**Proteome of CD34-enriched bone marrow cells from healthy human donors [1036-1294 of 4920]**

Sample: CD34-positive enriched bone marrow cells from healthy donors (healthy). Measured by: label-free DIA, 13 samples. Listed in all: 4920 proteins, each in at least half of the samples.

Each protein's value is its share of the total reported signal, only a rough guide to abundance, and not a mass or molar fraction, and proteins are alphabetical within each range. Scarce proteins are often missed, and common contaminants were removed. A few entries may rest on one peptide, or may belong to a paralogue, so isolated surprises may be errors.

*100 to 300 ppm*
Medium-chain specific acyl-CoA dehydrogenase, mitochondrial (ACADM) [P11310]; Acetyl-CoA acetyltransferase, cytosolic (ACAT2) [Q9BWD1]; ATP-citrate synthase (ACLY) [P53396]; Alpha-centractin (ACTR1A) [P61163]; Adenosine kinase (ADK) [P55263]; Aminoacyl tRNA synthase complex-interacting multifunctional protein 2 (AIMP2) [Q13155]; Aldo-keto reductase family 1 member A1 (AKR1A1) [P14550]; Aldo-keto reductase family 1 member C3 (AKR1C3) [P42330].
Methylmalonate-semialdehyde/malonate-semialdehyde dehydrogenase [acylating], mitochondrial (ALDH6A1) [Q02252]; Arachidonate 5-lipoxygenase-activating protein (ALOX5AP) [P20292]; Sodium/potassium-transporting ATPase subunit alpha-1 (ATP1A1) [P05023]; V-type proton ATPase subunit B, brain isoform (ATP6V1B2) [P21281]; Apoptosis regulator BAX (BAX) [Q07812]; Chromobox protein homolog 1 (CBX1) [P83916]; Monocyte differentiation antigen CD14 (CD14) [P08571]; Choline/ethanolaminephosphotransferase 1 (CEPT1) [Q9Y6K0].
Charged multivesicular body protein 4b (CHMP4B) [Q9H444]; Protein canopy homolog 2 (CNPY2) [Q9Y2B0]; COP9 signalosome complex subunit 3 (COPS3) [Q9UNS2]; Copine-3 (CPNE3) [O75131]; Exportin-2 (CSE1L) [P55060]; Cleavage stimulation factor subunit 2 (CSTF2) [P33240]; Protein CutA (CUTA) [O60888]; NADH-cytochrome b5 reductase 3 (CYB5R3) [P00387].
Death-associated protein 1 (DAP) [P51397]; DnaJ homolog subfamily C member 8 (DNAJC8) [O75937]; Dedicator of cytokinesis protein 2 (DOCK2) [Q92608]; Eukaryotic translation initiation factor 3 subunit E (EIF3E) [P60228]; Eukaryotic translation initiation factor 3 subunit I (EIF3I) [Q13347]; Echinoderm microtubule-associated protein-like 3 (EML3) [Q32P44]; Bifunctional glutamate/proline--tRNA ligase (EPRS1) [P07814]; Erlin-2 (ERLIN2) [O94905].
Fumarylacetoacetase (FAH) [P16930]; Peptidyl-prolyl cis-trans isomerase FKBP3 (FKBP3) [Q00688]; Flotillin-1 (FLOT1) [O75955]; Glutathione S-transferase kappa 1 (GSTK1) [Q9Y2Q3]; Glycogenin-1 (GYG1) [P46976]; Histidine--tRNA ligase, cytoplasmic (HARS1) [P12081]; Histone acetyltransferase type B catalytic subunit (HAT1) [O14929]; Heme-binding protein 1 (HEBP1) [Q9NRV9].
Isoleucine--tRNA ligase, mitochondrial (IARS2) [Q9NSE4]; Gamma-interferon-inducible protein 16 (IFI16) [Q16666]; Leucine--tRNA ligase, cytoplasmic (LARS1) [Q9P2J5]; LIM and senescent cell antigen-like-containing domain protein 1 (LIMS1) [P48059]; Protein ERGIC-53 (LMAN1) [P49257]; Leukotriene A-4 hydrolase (LTA4H) [P09960]; Epididymis-specific alpha-mannosidase (MAN2B2) [Q9Y2E5]; Microtubule-associated protein RP/EB family member 1 (MAPRE1) [Q15691].
Malectin (MLEC) [Q14165]; DNA mismatch repair protein Msh2 (MSH2) [P43246]; Myosin regulatory light chain 12A (MYL12A) [P19105]; N-alpha-acetyltransferase 50 (NAA50) [Q9GZZ1]; Nucleosome assembly protein 1-like 1 (NAP1L1) [P55209]; Nicotinate phosphoribosyltransferase (NAPRT) [Q6XQN6]; NAD(P)H-hydrate epimerase (NAXE) [Q8NCW5]; Nuclear receptor coactivator 5 (NCOA5) [Q9HCD5].
NADH dehydrogenase [ubiquinone] 1 alpha subcomplex subunit 2 (NDUFA2) [O43678]; Acyl carrier protein, mitochondrial (NDUFAB1) [O14561]; NADH dehydrogenase [ubiquinone] 1 beta subcomplex subunit 4 (NDUFB4) [O95168]; NADH dehydrogenase [ubiquinone] 1 subunit C2 (NDUFC2) [O95298]; NADH dehydrogenase [ubiquinone] iron-sulfur protein 3, mitochondrial (NDUFS3) [O75489]; NADH dehydrogenase [ubiquinone] iron-sulfur protein 4, mitochondrial (NDUFS4) [O43181]; NPC intracellular cholesterol transporter 2 (NPC2) [P61916]; NSFL1 cofactor p47 (NSFL1C) [Q9UNZ2].
Diphosphoinositol polyphosphate phosphohydrolase 1 (NUDT3) [O95989]; Nuclear pore membrane glycoprotein 210 (NUP210) [Q8TEM1]; 2-oxoglutarate dehydrogenase complex component E1 (OGDH) [Q02218]; Polyadenylate-binding protein 4 (PABPC4) [Q13310]; PDZ and LIM domain protein 1 (PDLIM1) [O00151]; Peflin (PEF1) [Q9UBV8]; 6-phosphogluconolactonase (PGLS) [O95336]; Pleckstrin (PLEK) [P08567].
Pyridoxal phosphate homeostasis protein (PLPBP) [O94903]; Pinin (PNN) [Q9H307]; Protein O-mannosyl-transferase 1 (POMT1) [Q9Y6A1]; Protein phosphatase 1G (PPM1G) [O15355]; Serine/threonine-protein phosphatase PP1-beta catalytic subunit (PPP1CB) [P62140]; Pre-mRNA-processing factor 40 homolog A (PRPF40A) [O75400]; Proteasome subunit beta type-7 (PSMB7) [Q99436]; 26S proteasome regulatory subunit 10B (PSMC6) [P62333].
26S proteasome non-ATPase regulatory subunit 1 (PSMD1) [Q99460]; Glycogen phosphorylase, liver form (PYGL) [P06737]; Ran GTPase-activating protein 1 (RANGAP1) [P46060]; Eosinophil cationic protein (RNASE3) [P12724]; RING finger protein 32 (RNF32) [Q9H0A6]; Small ribosomal subunit protein uS7 (RPS5) [P46782]; RNA-splicing ligase RtcB homolog (RTCB) [Q9Y3I0]; Vesicle transport protein SFT2B (SFT2D2) [O95562].
Sideroflexin-1 (SFXN1) [Q9H9B4]; S-phase kinase-associated protein 1 (SKP1) [P63208]; U2 small nuclear ribonucleoprotein A' (SNRPA1) [P09661]; U2 small nuclear ribonucleoprotein B'' (SNRPB2) [P08579]; Sorbitol dehydrogenase (SORD) [Q00796]; Serglycin (SRGN) [P10124]; Serine/arginine-rich splicing factor 4 (SRSF4) [Q08170]; Signal transducer and activator of transcription 1-alpha/beta (STAT1) [P42224].
Sulfotransferase 1A1 (SULT1A1) [P50225]; Transcription elongation factor SPT4 (SUPT4H1) [P63272]; TAR DNA-binding protein 43 (TARDBP) [Q13148]; Threonine--tRNA ligase 1, cytoplasmic (TARS1) [P26639]; Protein TFG (TFG) [Q92734]; Transmembrane emp24 domain-containing protein 7 (TMED7) [Q9Y3B3]; Nucleoprotein TPR (TPR) [P12270]; Tubulin alpha-8 chain (TUBA8) [Q9NY65].
Thymidine phosphorylase (TYMP) [P19971]; Ubiquilin-1 (UBQLN1) [Q9UMX0]; Ubiquilin-4 (UBQLN4) [Q9NRR5]; Ubiquitin carboxyl-terminal hydrolase 14 (USP14) [P54578]; Valine--tRNA ligase (VARS1) [P26640]; Serine/threonine-protein kinase VRK1 (VRK1) [Q99986]; Transcriptional repressor protein YY1 (YY1) [P25490].

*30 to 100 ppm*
Adipose-secreted signaling protein (ADISSP) [Q9GZN8]; Aflatoxin B1 aldehyde reductase member 2 (AKR7A2) [O43488]; AP-2 complex subunit alpha-1 (AP2A1) [O95782]; AP-5 complex subunit beta-1 (AP5B1) [Q2VPB7]; Rho GTPase-activating protein 17 (ARHGAP17) [Q68EM7]; Rho guanine nucleotide exchange factor 2 (ARHGEF2) [Q92974]; PRA1 family protein 3 (ARL6IP5) [O75915]; Acid ceramidase (ASAH1) [Q13510]; Serine-protein kinase ATM (ATM) [Q13315]; Bridging integrator 2 (BIN2) [Q9UBW5]; Transcription factor BTF3 (BTF3) [P20290]; eIF5-mimic protein 2 (BZW1) [Q7L1Q6]; eIF5-mimic protein 1 (BZW2) [Q9Y6E2]; UPF0696 protein C11orf68 (C11orf68) [Q9H3H3]; Leydig cell tumor 10 kDa protein homolog (C19orf53) [Q9UNZ5]; Calumenin (CALU) [O43852]; Cullin-associated NEDD8-dissociated protein 1 (CAND1) [Q86VP6].
Caspase-3 (CASP3) [P42574]; Carbonyl reductase [NADPH] 3 (CBR3) [O75828]; PAT complex subunit CCDC47 (CCDC47) [Q96A33]; CD2 antigen cytoplasmic tail-binding protein 2 (CD2BP2) [O95400]; Leukocyte surface antigen CD47 (CD47) [Q08722]; CUGBP Elav-like family member 2 (CELF2) [O95319]; Anamorsin (CIAPIN1) [Q6FI81]; Clathrin light chain B (CLTB) [P09497]; Protein cornichon homolog 4 (CNIH4) [Q9P003]; Calponin-2 (CNN2) [Q99439]; Coatomer subunit beta' (COPB2) [P35606]; Coatomer subunit zeta-1 (COPZ1) [P61923]; Coronin-1B (CORO1B) [Q9BR76]; Coronin-7 (CORO7) [P57737]; Quinone oxidoreductase (CRYZ) [Q08257]; Cold shock domain-containing protein E1 (CSDE1) [O75534]; Tyrosine-protein kinase CSK (CSK) [P41240].
Cystatin-F (CST7) [O76096]; CTP synthase 1 (CTPS1) [P17812]; Cathepsin S (CTSS) [P25774]; Spliceosome-associated protein CWC15 homolog (CWC15) [Q9P013]; CXXC motif containing zinc binding protein (CZIB) [Q9NWV4]; Drebrin-like protein (DBNL) [Q9UJU6]; m7GpppX diphosphatase (DCPS) [Q96C86]; Dynactin subunit 2 (DCTN2) [Q13561]; dCTP pyrophosphatase 1 (DCTPP1) [Q9H773]; H/ACA ribonucleoprotein complex subunit DKC1 (DKC1) [O60832]; Dihydrolipoyllysine-residue acetyltransferase component of pyruvate dehydrogenase complex, mitochondrial (DLAT) [P10515]; Dipeptidyl peptidase 2 (DPP7) [Q9UHL4]; Protein Dr1 (DR1) [Q01658]; Thymidylate kinase (DTYMK) [P23919]; EH domain-binding protein 1-like protein 1 (EHBP1L1) [Q8N3D4]; Eukaryotic translation initiation factor 3 subunit H (EIF3H) [O15372]; Eukaryotic translation initiation factor 4E (EIF4E) [P06730].
Exocyst complex component 1 (EXOC1) [Q9NV70]; Protein FAM162A (FAM162A) [Q96A26]; Protein FAM98B (FAM98B) [Q52LJ0]; Phenylalanine--tRNA ligase alpha subunit (FARSA) [Q9Y285]; High affinity immunoglobulin epsilon receptor subunit gamma (FCER1G) [P30273]; Four and a half LIM domains protein 1 (FHL1) [Q13642]; Galactokinase (GALK1) [P51570]; Glutamine amidotransferase-like class 1 domain-containing protein 1 (GATD1) [Q8NB37]; Gamma-glutamylcyclotransferase (GGCT) [O75223]; Guanine nucleotide-binding protein G(I)/G(S)/G(T) subunit beta-1 (GNB1) [P62873]; N-acetylglucosamine-6-sulfatase (GNS) [P15586]; Gasdermin-D (GSDMD) [P57764]; Host cell factor 1 (HCFC1) [P51610]; Haloacid dehalogenase-like hydrolase domain-containing 5 (HDHD5) [Q9BXW7]; Beta-hexosaminidase subunit beta (HEXB) [P07686]; Hydroxymethylglutaryl-CoA lyase, mitochondrial (HMGCL) [P35914]; Heme oxygenase 2 (HMOX2) [P30519].
Heterogeneous nuclear ribonucleoprotein H2 (HNRNPH2) [P55795]; Heat shock factor protein 1 (HSF1) [Q00613]; Isoleucine--tRNA ligase, cytoplasmic (IARS1) [P41252]; Isovaleryl-CoA dehydrogenase, mitochondrial (IVD) [P26440]; Protein lin-7 homolog A (LIN7A) [O14910]; Lumican (LUM) [P51884]; Lysosomal alpha-mannosidase (MAN2B1) [O00754]; MOB kinase activator 1A (MOB1A) [Q9H8S9]; RNA-binding protein Musashi homolog 2 (MSI2) [Q96DH6]; Unconventional myosin-XVIIIa (MYO18A) [Q92614]; N-acetylneuraminate-9-phosphate synthase (NANS) [Q9NR45]; NADH dehydrogenase [ubiquinone] 1 alpha subcomplex subunit 10, mitochondrial (NDUFA10) [O95299]; NADH dehydrogenase [ubiquinone] iron-sulfur protein 2, mitochondrial (NDUFS2) [O75306]; Adaptin ear-binding coat-associated protein 2 (NECAP2) [Q9NVZ3]; Na(+)/H(+) exchange regulatory cofactor NHE-RF1 (NHERF1) [O14745]; H/ACA ribonucleoprotein complex subunit 2 (NHP2) [Q9NX24]; Puromycin-sensitive aminopeptidase (NPEPPS) [P55786].
Vesicle-fusing ATPase (NSF) [P46459]; Cytosolic Fe-S cluster assembly factor NUBP1 (NUBP1) [P53384]; Nuclear pore complex protein Nup50 (NUP50) [Q9UKX7]; OCIA domain-containing protein 1 (OCIAD1) [Q9NX40]; Serine/threonine-protein kinase PAK 1 (PAK1) [Q13153]; Programmed cell death protein 5 (PDCD5) [O14737]; Prefoldin subunit 1 (PFDN1) [O60925]; Prefoldin subunit 2 (PFDN2) [Q9UHV9]; Prefoldin subunit 6 (PFDN6) [O15212]; Phosphoglycerate mutase 1 (PGAM1) [P18669]; Peptidyl-prolyl cis-trans isomerase NIMA-interacting 1 (PIN1) [Q13526]; Cytosolic phospholipase A2 (PLA2G4A) [P47712]; DNA-directed RNA polymerases I, II, and III subunit RPABC1 (POLR2E) [P19388]; Serine/threonine-protein phosphatase PP1-gamma catalytic subunit (PPP1CC) [P36873]; Serine/threonine-protein phosphatase 2B catalytic subunit beta isoform (PPP3CB) [P16298]; cAMP-dependent protein kinase type I-alpha regulatory subunit (PRKAR1A) [P10644]; U4/U6 small nuclear ribonucleoprotein Prp3 (PRPF3) [O43395].
Ribose-phosphate pyrophosphokinase 2 (PRPS2) [P11908]; 26S proteasome regulatory subunit 6A (PSMC3) [P17980]; 26S proteasome non-ATPase regulatory subunit 10 (PSMD10) [O75832]; 26S proteasome non-ATPase regulatory subunit 13 (PSMD13) [Q9UNM6]; 26S proteasome non-ATPase regulatory subunit 2 (PSMD2) [Q13200]; 26S proteasome non-ATPase regulatory subunit 8 (PSMD8) [P48556]; Glycogen phosphorylase, brain form (PYGB) [P11216]; KH domain-containing RNA-binding protein QKI (QKI) [Q96PU8]; Reticulocalbin-1 (RCN1) [Q15293]; Resistin (RETN) [Q9HD89]; RNA polymerase II-associated protein 1 (RPAP1) [Q9BWH6]; Ribulose-phosphate 3-epimerase (RPE) [Q96AT9]; Ribosomal protein eL22-like (RPL22L1) [Q6P5R6]; RRP12-like protein (RRP12) [Q5JTH9]; Ras suppressor protein 1 (RSU1) [Q15404]; Reticulon-1 (RTN1) [Q16799]; Histone deacetylase complex subunit SAP18 (SAP18) [O00422].
Serine--tRNA ligase, cytoplasmic (SARS1) [P49591]; Serpin B9 (SERPINB9) [P50453]; Pigment epithelium-derived factor (SERPINF1) [P36955]; Splicing factor 1 (SF1) [Q15637]; Splicing factor 3A subunit 1 (SF3A1) [Q15459]; Small acidic protein (SMAP) [O00193]; Structural maintenance of chromosomes protein 3 (SMC3) [Q9UQE7]; Small integral membrane protein 24 (SMIM24) [O75264]; Spermine synthase (SMS) [P52788]; Small nuclear ribonucleoprotein Sm D1 (SNRPD1) [P62314]; Spectrin beta chain, erythrocytic (SPTB) [P11277]; Sulfide:quinone oxidoreductase, mitochondrial (SQOR) [Q9Y6N5]; Serine/arginine repetitive matrix protein 1 (SRRM1) [Q8IYB3]; Stomatin-like protein 2, mitochondrial (STOML2) [Q9UJZ1]; Treacle protein (TCOF1) [Q13428]; Very-long-chain enoyl-CoA reductase (TECR) [Q9NZ01]; Mitochondrial import inner membrane translocase subunit Tim8 B (TIMM8B) [Q9Y5J9].
Thiol S-methyltransferase TMT1A (TMT1A) [Q9H8H3]; Mitochondrial import receptor subunit TOM5 homolog (TOMM5) [Q8N4H5]; Mitochondrial import receptor subunit TOM70 (TOMM70) [O94826]; DNA topoisomerase 2-beta (TOP2B) [Q02880]; Heat shock protein 75 kDa, mitochondrial (TRAP1) [Q12931]; E3 ubiquitin/ISG15 ligase TRIM25 (TRIM25) [Q14258]; Ubiquitin-conjugating enzyme E2 A (UBE2A) [P49459]; Ubiquitin carboxyl-terminal hydrolase 7 (USP7) [Q93009]; Vesicle-associated membrane protein 2 (VAMP2) [P63027]; Vacuolar protein sorting-associated protein 26A (VPS26A) [O75436]; Exportin-1 (XPO1) [O14980]; Threonylcarbamoyl-AMP synthase (YRDC) [Q86U90].